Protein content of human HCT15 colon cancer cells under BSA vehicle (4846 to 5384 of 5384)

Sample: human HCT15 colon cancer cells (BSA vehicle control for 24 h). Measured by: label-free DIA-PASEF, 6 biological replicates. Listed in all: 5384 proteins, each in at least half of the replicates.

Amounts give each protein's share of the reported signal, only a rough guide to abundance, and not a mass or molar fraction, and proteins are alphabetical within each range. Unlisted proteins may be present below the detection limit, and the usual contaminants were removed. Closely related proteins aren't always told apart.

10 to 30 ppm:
ATAD2 (ATPase family AAA domain-containing protein 2); GK (Glycerol kinase); LXN (Latexin); NEO1 (Neogenin); PIGG (GPI ethanolamine phosphate transferase 2, catalytic subunit); PTOV1 (Prostate tumor-overexpressed gene 1 protein); PYROXD1 (Pyridine nucleotide-disulfide oxidoreductase domain-containing protein 1); RIPOR1 (Rho family-interacting cell polarization regulator 1); RSF1 (Remodeling and spacing factor 1); SLC37A4 (Glucose-6-phosphate exchanger SLC37A4); TOP3B (DNA topoisomerase 3-beta-1); TRIM15 (E3 ubiquitin-protein ligase TRIM15); ZC3H18 (Zinc finger CCCH domain-containing protein 18); ZWILCH (Protein zwilch homolog).

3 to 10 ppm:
ABHD5 (1-acylglycerol-3-phosphate O-acyltransferase ABHD5); ABL1 (Tyrosine-protein kinase ABL1); ABL2 (Tyrosine-protein kinase ABL2); ABLIM1 (Actin-binding LIM protein 1); ACAD11 (Acyl-CoA dehydrogenase family member 11); ACAD8 (Isobutyryl-CoA dehydrogenase, mitochondrial); ACOT11 (Acyl-coenzyme A thioesterase 11); ACTR10 (Actin-related protein 10); ADAP1 (Arf-GAP with dual PH domain-containing protein 1); ADAT3 (Probable inactive tRNA-specific adenosine deaminase-like protein 3).
AIF1L (Allograft inflammatory factor 1-like); AKAP13 (A-kinase anchor protein 13); ALKBH1 (Nucleic acid dioxygenase ALKBH1); AMBRA1 (Activating molecule in BECN1-regulated autophagy protein 1); AMMECR1L (AMMECR1-like protein); ANAPC10 (Anaphase-promoting complex subunit 10); ANKRD13A (Ankyrin repeat domain-containing protein 13A); AP5B1 (AP-5 complex subunit beta-1); APPL2 (DCC-interacting protein 13-beta); ARB2A (Cotranscriptional regulator ARB2A).
ARHGAP32 (Rho GTPase-activating protein 32); ARHGAP45 (Rho GTPase-activating protein 45); ARID1B (AT-rich interactive domain-containing protein 1B); ARMC9 (LisH domain-containing protein ARMC9); ASAP1 (Arf-GAP with SH3 domain, ANK repeat and PH domain-containing protein 1); ATAD5 (ATPase family AAA domain-containing protein 5); ATF6 (Cyclic AMP-dependent transcription factor ATF-6 alpha); ATM (Serine-protein kinase ATM); ATP11B (Phospholipid-transporting ATPase IF); ATP11C (Phospholipid-transporting ATPase IG).
ATP13A3 (Polyamine-transporting ATPase 13A3); AVEN (Cell death regulator Aven); BAG1 (BAG family molecular chaperone regulator 1); BARD1 (BRCA1-associated RING domain protein 1); BDH2 (Dehydrogenase/reductase SDR family member 6); BIN3 (Bridging integrator 3); BIRC3 (Baculoviral IAP repeat-containing protein 3); BLOC1S3 (Biogenesis of lysosome-related organelles complex 1 subunit 3); BMI1 (Polycomb complex protein BMI-1); BMP4 (Bone morphogenetic protein 4).
BNIP2 (BCL2/adenovirus E1B 19 kDa protein-interacting protein 2); BOD1L1 (Biorientation of chromosomes in cell division protein 1-like 1); BRAP (BRCA1-associated protein); BRD1 (Bromodomain-containing protein 1); BRD7 (Bromodomain-containing protein 7); BRD9 (Bromodomain-containing protein 9); BRMS1 (Breast cancer metastasis-suppressor 1); BTN2A1 (Butyrophilin subfamily 2 member A1); C2CD2 (C2 domain-containing protein 2); C6orf47 (Uncharacterized protein C6orf47).
CADM4 (Cell adhesion molecule 4); CAMK1 (Calcium/calmodulin-dependent protein kinase type 1); CASKIN2 (Caskin-2); CASTOR2 (Cytosolic arginine sensor for mTORC1 subunit 2); CBX4 (E3 SUMO-protein ligase CBX4); CCDC12 (Coiled-coil domain-containing protein 12); CCDC50 (Coiled-coil domain-containing protein 50); CCDC97 (Coiled-coil domain-containing protein 97); CCNT2 (Cyclin-T2); CCNY (Cyclin-Y).
CDAN1 (Codanin-1); CDC42EP1 (Cdc42 effector protein 1); CDCA2 (Cell division cycle-associated protein 2); CDCA5 (Sororin); CENPS (Centromere protein S); CENPU (Centromere protein U); CEP192 (Centrosomal protein of 192 kDa); CHD7 (Chromodomain-helicase-DNA-binding protein 7); CIC (Protein capicua homolog); CIZ1 (Cip1-interacting zinc finger protein).
CKS2 (Cyclin-dependent kinases regulatory subunit 2); CLDND1 (Claudin domain-containing protein 1); CNNM4 (Metal transporter CNNM4); CNOT4 (CCR4-NOT transcription complex subunit 4); COA1 (Cytochrome c oxidase assembly factor 1 homolog); COG8 (Conserved oligomeric Golgi complex subunit 8); COMTD1 (Catechol O-methyltransferase domain-containing protein 1); COQ7 (NADPH-dependent 3-demethoxyubiquinone 3-hydroxylase, mitochondrial); CRTC3 (CREB-regulated transcription coactivator 3); CTSL (Procathepsin L).
CWF19L2 (CWF19-like protein 2); CXXC1 (CXXC-type zinc finger protein 1); CYB5R4 (Cytochrome b5 reductase 4); CYFIP2 (Cytoplasmic FMR1-interacting protein 2); DCAF11 (DDB1- and CUL4-associated factor 11); DDHD2 (Triacylglycerol hydrolase DDHD2); DDX59 (Probable ATP-dependent RNA helicase DDX59); DENND11 (DENN domain-containing protein 11); DHX32 (Putative pre-mRNA-splicing factor ATP-dependent RNA helicase DHX32); DHX35 (Probable ATP-dependent RNA helicase DHX35).
DHX40 (Probable ATP-dependent RNA helicase DHX40); DLG5 (Disks large homolog 5); DNAAF2 (Protein kintoun); DOK1 (Docking protein 1); DPH6 (Diphthine--ammonia ligase); DPP8 (Dipeptidyl peptidase 8); DST (Dystonin); DTL (Denticleless protein homolog); DTNBP1 (Dysbindin); DVL1P1/DVL1 (Putative segment polarity protein dishevelled homolog DVL1P1).
DYM (Dymeclin); DYRK1A (Dual specificity tyrosine-phosphorylation-regulated kinase 1A); EHBP1 (EH domain-binding protein 1); EMSY (BRCA2-interacting transcriptional repressor EMSY); ENOSF1 (Mitochondrial enolase superfamily member 1); ERAP2 (Endoplasmic reticulum aminopeptidase 2); ERBB2 (Receptor tyrosine-protein kinase erbB-2); ERCC5 (DNA excision repair protein ERCC-5); ESCO2 (N-acetyltransferase ESCO2); ESPL1 (Separin).
FAAH (Fatty-acid amide hydrolase 1); FAM111A (Serine protease FAM111A); FAM118A (Protein FAM118A); FAM210A (Protein FAM210A); FAM8A1 (Protein FAM8A1); FANCA (Fanconi anemia group A protein); FANCG (Fanconi anemia group G protein); FAS (Tumor necrosis factor receptor superfamily member 6); FBXL12 (F-box/LRR-repeat protein 12); FBXO11 (F-box only protein 11).
FBXO28 (F-box only protein 28); FBXO6 (F-box only protein 6); FBXW11 (F-box/WD repeat-containing protein 11); FCF1 (rRNA-processing protein FCF1 homolog); FGD4 (FYVE, RhoGEF and PH domain-containing protein 4); FHIP1B (FHF complex subunit HOOK-interacting protein 1B); FIGNL1 (Fidgetin-like protein 1); FSAF1 (40S small subunit processome assembly factor 1); FZD6 (Frizzled-6); GALNS (N-acetylgalactosamine-6-sulfatase).
GALNT6 (Polypeptide N-acetylgalactosaminyltransferase 6); GCC2 (GRIP and coiled-coil domain-containing protein 2); GDAP2 (Ganglioside-induced differentiation-associated protein 2); GDF15 (Growth/differentiation factor 15); GEMIN6 (Gem-associated protein 6); GFER (FAD-linked sulfhydryl oxidase ALR); GINM1 (Glycoprotein integral membrane protein 1); GIT2 (ARF GTPase-activating protein GIT2); GLIPR2 (Golgi-associated plant pathogenesis-related protein 1); GMEB1 (Glucocorticoid modulatory element-binding protein 1).
GOLGA1 (Golgin subfamily A member 1); GPAM (Glycerol-3-phosphate acyltransferase 1, mitochondrial); GPCPD1 (Glycerophosphocholine phosphodiesterase GPCPD1); GSE1 (Genetic suppressor element 1); GSTT1 (Glutathione S-transferase theta-1); GSTT2/GSTT2B (Glutathione S-transferase theta-2); GUF1 (Translation factor GUF1, mitochondrial); GULP1 (PTB domain-containing engulfment adapter protein 1); HDAC4 (Histone deacetylase 4); HDAC7 (Histone deacetylase 7).
HEMK2 (Methyltransferase HEMK2); HERC1 (Probable E3 ubiquitin-protein ligase HERC1); HERC5 (E3 ISG15--protein ligase HERC5); HJURP (Holliday junction recognition protein); HLA-B (HLA class I histocompatibility antigen, B alpha chain); HMG20A (High mobility group protein 20A); HNF1B (Hepatocyte nuclear factor 1-beta); HOMER1 (Homer protein homolog 1); HOMER3 (Homer protein homolog 3); HPGD (15-hydroxyprostaglandin dehydrogenase [NAD(+)]).
HUS1 (Checkpoint protein HUS1); IFT74 (Intraflagellar transport protein 74 homolog); IGSF3 (Immunoglobulin superfamily member 3); IKBKB (Inhibitor of nuclear factor kappa-B kinase subunit beta); IKBKG (NF-kappa-B essential modulator); IRF2BPL (Probable E3 ubiquitin-protein ligase IRF2BPL); IRS1 (Insulin receptor substrate 1); ISG20L2 (Interferon-stimulated 20 kDa exonuclease-like 2); ITSN1 (Intersectin-1); JADE3 (Protein Jade-3).
JUN (Transcription factor Jun); KATNB1 (Katanin p80 WD40 repeat-containing subunit B1); KCTD10 (BTB/POZ domain-containing adapter for CUL3-mediated RhoA degradation protein 3); KDM3A (Lysine-specific demethylase 3A); KDM4B (Lysine-specific demethylase 4B); KDM5A (Lysine-specific demethylase 5A); KDM5C (Lysine-specific demethylase 5C); KHDRBS3 (KH domain-containing, RNA-binding, signal transduction-associated protein 3); KIAA1671 (Uncharacterized protein KIAA1671); KIDINS220 (Kinase D-interacting substrate of 220 kDa).
KIF14 (Kinesin-like protein KIF14); KIF18B (Kinesin-like protein KIF18B); KIFAP3 (Kinesin-associated protein 3); KITLG (Kit ligand); KLC3 (Kinesin light chain 3); KLHDC2 (Kelch domain-containing protein 2); KLHL11 (Kelch-like protein 11); KNL1 (Outer kinetochore KNL1 complex subunit KNL1); L3MBTL3 (Lethal(3)malignant brain tumor-like protein 3); LARP1B (La-related protein 1B).
LENG9 (Leukocyte receptor cluster member 9); LHPP (Phospholysine phosphohistidine inorganic pyrophosphate phosphatase); LIMCH1 (LIM and calponin homology domains-containing protein 1); LMF2 (Lipase maturation factor 2); LPGAT1 (Acyl-CoA:lysophosphatidylglycerol acyltransferase 1); LRATD2 (Protein LRATD2); LRRC8E (Volume-regulated anion channel subunit LRRC8E); MACO1 (Macoilin); MAD2L2 (Mitotic spindle assembly checkpoint protein MAD2B); MADD (MAP kinase-activating death domain protein).
MALSU1 (Mitochondrial assembly of ribosomal large subunit protein 1); MAP2K7 (Dual specificity mitogen-activated protein kinase kinase 7); MAP3K7 (Mitogen-activated protein kinase kinase kinase 7); MAP4K2 (Mitogen-activated protein kinase kinase kinase kinase 2); MAP4K3 (Mitogen-activated protein kinase kinase kinase kinase 3); MAP4K5 (Mitogen-activated protein kinase kinase kinase kinase 5); MAPT (Microtubule-associated protein tau); MAU2 (MAU2 chromatid cohesion factor homolog); MAX (Protein max); MBD1 (Methyl-CpG-binding domain protein 1).
MBLAC2 (Acyl-coenzyme A thioesterase MBLAC2); MCCC1 (Methylcrotonoyl-CoA carboxylase subunit alpha, mitochondrial); MCUB (Calcium uniporter regulatory subunit MCUb, mitochondrial); MECP2 (Methyl-CpG-binding protein 2); MED10 (Mediator of RNA polymerase II transcription subunit 10); MED22 (Mediator of RNA polymerase II transcription subunit 22); MED29 (Mediator of RNA polymerase II transcription subunit 29); MEF2D (Myocyte-specific enhancer factor 2D); METTL21A (Protein N-lysine methyltransferase METTL21A); MICALL1 (MICAL-like protein 1).
MINDY3 (Ubiquitin carboxyl-terminal hydrolase MINDY-3); MINK1 (Misshapen-like kinase 1); MIS12 (Protein MIS12 homolog); MLLT6 (Protein AF-17); MMADHC (Cobalamin trafficking protein CblD); MOCS2 (Molybdopterin synthase catalytic subunit); MOSPD2 (Motile sperm domain-containing protein 2); MRFAP1 (MORF4 family-associated protein 1); MROH1 (Maestro heat-like repeat-containing protein family member 1); MRPL30 (Large ribosomal subunit protein uL30m).
MRPL34 (Large ribosomal subunit protein bL34m); MRPL42 (Large ribosomal subunit protein mL42); MRPL50 (Large ribosomal subunit protein mL50); MSL2 (E3 ubiquitin-protein ligase MSL2); MTRR (Methionine synthase reductase); MTUS1 (Microtubule-associated tumor suppressor 1); MUTYH (Adenine DNA glycosylase); MVB12A (Multivesicular body subunit 12A); MYCBP2 (E3 ubiquitin-protein ligase MYCBP2); N4BP1 (NEDD4-binding protein 1).
NADK (NAD kinase); NAXD (ATP-dependent (S)-NAD(P)H-hydrate dehydratase); NBEAL2 (Neurobeachin-like protein 2); NCK2 (Cytoplasmic protein NCK2); NCOA6 (Nuclear receptor coactivator 6); NCOR2 (Nuclear receptor corepressor 2); NCS1 (Neuronal calcium sensor 1); NDUFAF1 (Complex I intermediate-associated protein 30, mitochondrial); NDUFB5 (NADH dehydrogenase [ubiquinone] 1 beta subcomplex subunit 5, mitochondrial); NFATC1 (Nuclear factor of activated T-cells, cytoplasmic 1).
NGLY1 (Peptide-N(4)-(N-acetyl-beta-glucosaminyl)asparagine amidase); NHERF2 (Na(+)/H(+) exchange regulatory cofactor NHE-RF2); NIPSNAP3A (Protein NipSnap homolog 3A); NLRX1 (NLR family member X1); NMT2 (Glycylpeptide N-tetradecanoyltransferase 2); NPC1 (NPC intracellular cholesterol transporter 1); NRDE2 (Nuclear exosome regulator NRDE2); NSMAF (Protein FAN); NSUN6 (tRNA (cytosine(72)-C(5))-methyltransferase NSUN6); NT5E (5'-nucleotidase).
NUDT12 (NAD-capped RNA hydrolase NUDT12); NUDT15 (Nucleotide triphosphate diphosphatase NUDT15); NXT1 (NTF2-related export protein 1); OBI1 (ORC ubiquitin ligase 1); OMA1 (Metalloendopeptidase OMA1, mitochondrial); ORC1 (Origin recognition complex subunit 1); OVCA2 (Esterase OVCA2); OXNAD1 (Oxidoreductase NAD-binding domain-containing protein 1); OXR1 (Oxidation resistance protein 1); P3H4 (Endoplasmic reticulum protein SC65).
PAAT (ATPase PAAT); PACS1 (Phosphofurin acidic cluster sorting protein 1); PAM (Peptidyl-glycine alpha-amidating monooxygenase); PANX1 (Pannexin-1); PARS2 (Probable proline--tRNA ligase, mitochondrial); PCNX3 (Pecanex-like protein 3); PCYOX1L (Prenylcysteine oxidase 1-like); PDK2 ([Pyruvate dehydrogenase (acetyl-transferring)] kinase isozyme 2, mitochondrial); PDSS1 (All trans-polyprenyl-diphosphate synthase PDSS1); PDSS2 (All trans-polyprenyl-diphosphate synthase PDSS2).
PEX16 (Peroxisomal membrane protein PEX16); PHKA2 (Phosphorylase b kinase regulatory subunit alpha, liver isoform); PHLDB1 (Pleckstrin homology-like domain family B member 1); PHPT1 (14 kDa phosphohistidine phosphatase); PICK1 (PRKCA-binding protein); PIK3CA (Phosphatidylinositol 4,5-bisphosphate 3-kinase catalytic subunit alpha isoform); PIK3CB (Phosphatidylinositol 4,5-bisphosphate 3-kinase catalytic subunit beta isoform); PLA2G15 (Lysosomal phospholipase A and acyltransferase); PLAU (Urokinase-type plasminogen activator); PLCB4 (1-phosphatidylinositol 4,5-bisphosphate phosphodiesterase beta-4).
PLEK2 (Pleckstrin-2); PLEKHA5 (Pleckstrin homology domain-containing family A member 5); PLEKHA7 (Pleckstrin homology domain-containing family A member 7); PLPP2 (Phospholipid phosphatase 2); PMF1 (Polyamine-modulated factor 1); PNPLA4 (Patatin-like phospholipase domain-containing protein 4); POLR3E (DNA-directed RNA polymerase III subunit RPC5); PPCDC (Phosphopantothenoylcysteine decarboxylase); PPHLN1 (Periphilin-1); PPP1R12C (Protein phosphatase 1 regulatory subunit 12C).
PPP1R21 (Protein phosphatase 1 regulatory subunit 21); PRAG1 (Inactive tyrosine-protein kinase PRAG1); PRMT9 (Protein arginine N-methyltransferase 9); PRSS8 (Prostasin); PTEN (Phosphatidylinositol 3,4,5-trisphosphate 3-phosphatase and dual-specificity protein phosphatase PTEN); PTPRA (Receptor-type tyrosine-protein phosphatase alpha); PTRH1 (Peptidyl-tRNA hydrolase); PUS7L (Pseudouridylate synthase PUS7L); PYGO2 (Pygopus homolog 2); QKI (KH domain-containing RNA-binding protein QKI).
RAB28 (Ras-related protein Rab-28); RAB3A (Ras-related protein Rab-3A); RAB3B (Ras-related protein Rab-3B); RABGAP1 (Rab GTPase-activating protein 1); RABL2A/RABL2B (Rab-like protein 2A); RAD54B (DNA repair and recombination protein RAD54B); RANGRF (Ran guanine nucleotide release factor); RASA2 (Ras GTPase-activating protein 2); RBM15B (Putative RNA-binding protein 15B); RBM41 (RNA-binding protein 41).
RBSN (Rabenosyn-5); RC3H1 (Roquin-1); RECQL4 (ATP-dependent DNA helicase Q4); RGP1 (RAB6A-GEF complex partner protein 2); RGPD5 (RANBP2-like and GRIP domain-containing protein 5/6); RIOK3 (Serine/threonine-protein kinase RIO3); RNF123 (E3 ubiquitin-protein ligase RNF123); RNF149 (E3 ubiquitin-protein ligase RNF149); RPS6KA5 (Ribosomal protein S6 kinase alpha-5); RPS6KB2 (Ribosomal protein S6 kinase beta-2).
RPUSD3 (Mitochondrial mRNA pseudouridine synthase RPUSD3); RRN3 (RNA polymerase I-specific transcription initiation factor RRN3); RRP36 (Ribosomal RNA processing protein 36 homolog); RUNDC1 (RUN domain-containing protein 1); SAMD4B (Protein Smaug homolog 2); SAMD9 (Sterile alpha motif domain-containing protein 9); SARG (Specifically androgen-regulated gene protein); SDF2 (Stromal cell-derived factor 2); SEL1L (Protein sel-1 homolog 1); SELENOO (Protein adenylyltransferase SelO, mitochondrial).
SEPTIN6 (Septin-6); SESN2 (Sestrin-2); SH3BGRL (Adapter SH3BGRL); SH3GL2 (Endophilin-A1); SHROOM1 (Protein Shroom1); SIN3B (Paired amphipathic helix protein Sin3b); SIPA1L3 (Signal-induced proliferation-associated 1-like protein 3); SIRT6 (NAD-dependent protein deacylase sirtuin-6); SKI (Ski oncogene); SLC12A7 (Solute carrier family 12 member 7).
SLC12A8 (Solute carrier family 12 member 8); SLC12A9 (Solute carrier family 12 member 9); SLC20A1 (Sodium-dependent phosphate transporter 1); SLC30A6 (Zinc transporter 6); SLC9A1 (Sodium/hydrogen exchanger 1); SMG5 (Nonsense-mediated mRNA decay factor SMG5); SMG6 (Telomerase-binding protein EST1A); SMURF2 (E3 ubiquitin-protein ligase SMURF2); SMYD4 (Protein-lysine N-methyltransferase SMYD4); SNX18 (Sorting nexin-18).
SNX30 (Sorting nexin-30); SOD2 (Superoxide dismutase [Mn], mitochondrial); SP2 (Transcription factor Sp2); SP3 (Transcription factor Sp3); SPATS2 (Spermatogenesis-associated serine-rich protein 2); SPECC1 (Cytospin-B); SPTB (Spectrin beta chain, erythrocytic); SRGAP2 (SLIT-ROBO Rho GTPase-activating protein 2); SSX2IP (Afadin- and alpha-actinin-binding protein); STARD7 (StAR-related lipid transfer protein 7, mitochondrial).
STK11 (Serine/threonine-protein kinase STK11); STYX (Serine/threonine/tyrosine-interacting protein); SUMF1 (Formylglycine-generating enzyme); SVIL (Supervillin); SYK (Tyrosine-protein kinase SYK); TACC2 (Transforming acidic coiled-coil-containing protein 2); TADA2B (Transcriptional adapter 2-beta); TAF1C (TATA box-binding protein-associated factor RNA polymerase I subunit C); TAF3 (Transcription initiation factor TFIID subunit 3); TAF8 (Transcription initiation factor TFIID subunit 8).
TANGO6 (Transport and Golgi organization protein 6 homolog); TAOK3 (Serine/threonine-protein kinase TAO3); TBC1D17 (TBC1 domain family member 17); TBC1D22A (TBC1 domain family member 22A); TEDC1 (Tubulin epsilon and delta complex protein 1); TEX2 (Testis-expressed protein 2); TGOLN2 (Trans-Golgi network integral membrane protein 2); THADA (tRNA (32-2'-O)-methyltransferase regulator THADA); THEM4 (Acyl-coenzyme A thioesterase THEM4); TJP3 (Tight junction protein ZO-3).
TMEM120A (Transmembrane protein 120A); TMEM177 (Transmembrane protein 177); TMEM63B (Mechanosensitive cation channel TMEM63B); TMEM65 (Transmembrane protein 65); TNRC6A (Trinucleotide repeat-containing gene 6A protein); TNRC6B (Trinucleotide repeat-containing gene 6B protein); TP53BP2 (Apoptosis-stimulating of p53 protein 2); TRAF7 (E3 ubiquitin-protein ligase TRAF7); TRAM2 (Translocating chain-associated membrane protein 2); TRAPPC2/TRAPPC2B (Trafficking protein particle complex subunit 2).
TRAPPC9 (Trafficking protein particle complex subunit 9); TRIM11 (E3 ubiquitin-protein ligase TRIM11); TRIO (Triple functional domain protein); TRIOBP (TRIO and F-actin-binding protein); TRPC4AP (Short transient receptor potential channel 4-associated protein); TRUB2 (Pseudouridylate synthase TRUB2, mitochondrial); TSC1 (Hamartin); TSEN2 (tRNA-splicing endonuclease subunit Sen2); TTC38 (Tetratricopeptide repeat protein 38); TTF1 (Transcription termination factor 1).
TTL (Tubulin--tyrosine ligase); TUBGCP6 (Gamma-tubulin complex component 6); TUSC2 (Tumor suppressor candidate 2); TXN2 (Thioredoxin, mitochondrial); TXNRD2 (Thioredoxin reductase 2, mitochondrial); UAP1L1 (UDP-N-acetylhexosamine pyrophosphorylase-like protein 1); UBQLN2 (Ubiquilin-2); UBR1 (E3 ubiquitin-protein ligase UBR1); UBXN6 (UBX domain-containing protein 6); UHRF2 (E3 ubiquitin-protein ligase UHRF2).
UIMC1 (BRCA1-A complex subunit RAP80); ULK3 (Serine/threonine-protein kinase ULK3); USP1 (Ubiquitin carboxyl-terminal hydrolase 1); USP28 (Ubiquitin carboxyl-terminal hydrolase 28); USP34 (Ubiquitin carboxyl-terminal hydrolase 34); USP4 (Ubiquitin carboxyl-terminal hydrolase 4); UTY (Histone demethylase UTY); VANGL1 (Vang-like protein 1); VPS37A (Vacuolar protein sorting-associated protein 37A); VPS41 (Vacuolar protein sorting-associated protein 41 homolog).
VRK3 (Serine/threonine-protein kinase VRK3); WAC (WW domain-containing adapter protein with coiled-coil); WDFY3 (WD repeat and FYVE domain-containing protein 3); WDR47 (WD repeat-containing protein 47); WDR73 (Integrator complex assembly factor WDR73); WDR81 (WD repeat-containing protein 81); WDR91 (WD repeat-containing protein 91); WDSUB1 (WD repeat, SAM and U-box domain-containing protein 1); WRAP73 (WD repeat-containing protein WRAP73); WWC3 (Protein WWC3).
XYLT2 (Xylosyltransferase 2); YIPF1 (Protein YIPF1); YOD1 (Ubiquitin thioesterase OTU1); ZBTB11 (Zinc finger and BTB domain-containing protein 11); ZBTB21 (Zinc finger and BTB domain-containing protein 21); ZBTB43 (Zinc finger and BTB domain-containing protein 43); ZC2HC1A (Zinc finger C2HC domain-containing protein 1A); ZER1 (Protein zer-1 homolog); ZFC3H1 (Zinc finger C3H1 domain-containing protein); ZNF185 (Zinc finger protein 185).
ZNF574 (Zinc finger protein 574); ZNF579 (Zinc finger protein 579); ZNF644 (Zinc finger protein 644); ZNF687 (Zinc finger protein 687); ZSWIM6 (Zinc finger SWIM domain-containing protein 6); ZZEF1 (Zinc finger ZZ-type and EF-hand domain-containing protein 1).

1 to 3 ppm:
ABCB8 (Mitochondrial potassium channel ATP-binding subunit); ADNP2 (Activity-dependent neuroprotector homeobox protein 2); AFAP1 (Actin filament-associated protein 1); AKAP10 (A-kinase anchor protein 10, mitochondrial); ALAD (Delta-aminolevulinic acid dehydratase); ALKBH4 (Alpha-ketoglutarate-dependent dioxygenase alkB homolog 4); ANKRD11 (Ankyrin repeat domain-containing protein 11); ANKRD50 (Ankyrin repeat domain-containing protein 50); ARHGEF10L (Rho guanine nucleotide exchange factor 10-like protein); ARHGEF11 (Rho guanine nucleotide exchange factor 11); ARMH3 (Armadillo-like helical domain-containing protein 3); ASB3 (Ankyrin repeat and SOCS box protein 3); BLTP3B (Bridge-like lipid transfer protein family member 3B); CA13 (Carbonic anhydrase 13).
CEP350 (Centrosome-associated protein 350); CHKA (Choline kinase alpha); CIB1 (Calcium and integrin-binding protein 1); COL6A1 (Collagen alpha-1(VI) chain); CRADD (Death domain-containing protein CRADD); CRTC2 (CREB-regulated transcription coactivator 2); CYP20A1 (Cytochrome P450 20A1); DGLUCY (D-glutamate cyclase, mitochondrial); DOP1B (Protein DOP1B); ELP4 (Elongator complex protein 4); ERCC6 (DNA excision repair protein ERCC-6); FAM83B (Protein FAM83B); FBXL8 (F-box/LRR-repeat protein 8); GMNN (Geminin).
HMGA2 (High mobility group protein HMGI-C); IFT122 (Intraflagellar transport protein 122 homolog); INO80 (Chromatin-remodeling ATPase INO80); KCTD9 (BTB/POZ domain-containing protein KCTD9); LMBRD2 (G-protein coupled receptor-associated protein LMBRD2); MAFG (Transcription factor MafG); MCM10 (Protein MCM10 homolog); MEAF6 (Chromatin modification-related protein MEAF6); MED13 (Mediator of RNA polymerase II transcription subunit 13); MFSD6 (Major facilitator superfamily domain-containing protein 6); MLX (Max-like protein X); MYO5A (Unconventional myosin-Va); NIBAN1 (Protein Niban 1); OPLAH (5-oxoprolinase).
PBX2 (Pre-B-cell leukemia transcription factor 2); PHKB (Phosphorylase b kinase regulatory subunit beta); PLD2 (Phospholipase D2); POLR2I (DNA-directed RNA polymerase II subunit RPB9); PPP1R18 (Phostensin); RASAL2 (Ras GTPase-activating protein nGAP); RGS3 (Regulator of G-protein signaling 3); SAMD4A (Protein Smaug homolog 1); SIX4 (Homeobox protein SIX4); SLC39A11 (Zinc transporter ZIP11); SLC7A11 (Cystine/glutamate transporter); SPRY4 (Protein sprouty homolog 4); STEAP2 (Metalloreductase STEAP2); STXBP5 (Syntaxin-binding protein 5).
SUFU (Suppressor of fused homolog); TANC1 (Protein TANC1); TMEM132A (Transmembrane protein 132A); TMEM38B (Trimeric intracellular cation channel type B); TRAPPC10 (Trafficking protein particle complex subunit 10); TUBE1 (Tubulin epsilon chain); UBXN8 (UBX domain-containing protein 8); UPF3A (Regulator of nonsense transcripts 3A); USP32 (Ubiquitin carboxyl-terminal hydrolase 32); ZNF592 (Zinc finger protein 592).

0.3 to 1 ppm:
ADCK5 (Uncharacterized aarF domain-containing protein kinase 5); B3GLCT (Beta-1,3-glucosyltransferase); CDK5RAP2 (CDK5 regulatory subunit-associated protein 2).